# Rattus norvegicus Drg1 (Developmentally-regulated GTP-binding protein 1)

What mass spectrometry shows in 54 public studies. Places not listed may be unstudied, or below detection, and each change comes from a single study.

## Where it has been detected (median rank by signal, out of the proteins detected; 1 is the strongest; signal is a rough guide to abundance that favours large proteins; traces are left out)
heart primordium; no. 820 of 7200 (1 study)
primitive heart tube; no. 980 of 7100 (1 study)
prostate; no. 930 of 3900 (1 study)
INS-1E cells; no. 1400 of 6300 (2 studies, 1100 to 1700)
cultured neuronal cells; no. 1500 of 6300 (1 study)
RCS cells; no. 1100 of 3400 (1 study)
INS-1 cells; no. 1400 of 5000 (1 study)
astrocytes; no. 1300 of 3700 (1 study)
frontal cortex; no. 1800 of 6700 (1 study)
oligodendrocyte precursor cells; no. 1300 of 3400 (1 study)
right ventricle; no. 1800 of 5300 (1 study)
left ventricle; no. 1800 of 5400 (1 study)
left atrium; no. 1800 of 5600 (1 study)
cardiomyocyte-neuron co-culture; no. 1200 of 2500 (1 study)
submandibular gland; no. 1700 of 4700 (1 study)
right atrium; no. 1900 of 5700 (1 study)
cortical neurons; no. 1500 of 3300 (2 studies, 930 to 2200)
cardiomyocytes; no. 1700 of 4000 (3 studies, 1400 to 2400)
cardiac fibroblasts; no. 1500 of 2800 (1 study)
kidney; no. 2400 of 6500 (2 studies, 2300 to 2600)
PC12 cells; no. 1900 of 3700 (2 studies, 1700 to 2000)
testis; no. 2300 of 5600 (1 study)
NR8383 cells; no. 2400 of 6000 (1 study)
liver; no. 2000 of 3600 (6 studies, 570 to 2600)
lung; no. 2900 of 7600 (2 studies, 2800 to 3000)
skeletal muscle; no. 2000 of 3400 (1 study)
kidney tubules; no. 2600 of 5900 (1 study)
bone marrow mesenchymal stromal cells; no. 2900 of 7300 (1 study)
brain; no. 2600 of 5700 (2 studies, 2100 to 3100)
hippocampus; no. 2800 of 6400 (4 studies, 2500 to 4600)
heart left ventricle; no. 2000 of 3400 (3 studies, 1100 to 2100)
neurointermediate lobe of pituitary; no. 3000 of 7400 (2 studies, 2900 to 3100)
medial prefrontal cortex; no. 2400 of 4500 (1 study)
R28 cells; no. 2400 of 4200 (1 study)
heart; no. 2600 of 4600 (3 studies, 2400 to 2900)
thymus; no. 2400 of 3800 (1 study)
glomerulus; no. 3100 of 6200 (1 study)
atrial cardiomyocytes; no. 2700 of 4400 (1 study)
medial amygdala; no. 2800 of 4500 (1 study)
spinal cord; no. 3500 of 6700 (2 studies, 3400 to 3500)
cerebellum molecular layer; no. 3500 of 5100 (1 study)

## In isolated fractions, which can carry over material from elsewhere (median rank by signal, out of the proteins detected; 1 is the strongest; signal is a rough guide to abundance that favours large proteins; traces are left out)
cultured neuronal cells, culture medium; no. 360 of 2900 (1 study)
INS-1E cells, membranes; no. 750 of 9300 (1 study)
INS-1E cells, cytoplasm; no. 2000 of 6800 (1 study)
INS-1E cells, nucleus; no. 2700 of 9300 (1 study)

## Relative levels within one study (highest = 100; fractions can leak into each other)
tumor cell spheroids 100, angiotumoroids 60, microvascular fragment spheroids 46
fractions of INS-1E cells: membranes 100, whole 38, cytoplasm 29, nucleus 17

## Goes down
thapsigargin 200 nM (16 h) vs untreated — rat INS-1E insulinoma cells — 1.4x (n=2)
thapsigargin 200 nM (24 h) vs untreated — rat INS-1E insulinoma cells — 1.7x (n=2)

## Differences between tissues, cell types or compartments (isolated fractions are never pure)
cytoplasm vs total lysate — Rattus norvegicus INS-1E cells — 1.8x lower (n=3)
membrane fraction vs total lysate — Rattus norvegicus INS-1E cells — 2.1x higher (n=3)
nucleus vs total lysate — Rattus norvegicus INS-1E cells — 2.2x lower (n=3)
lung vs kidney — Rattus norvegicus — 1.7x lower (n=4)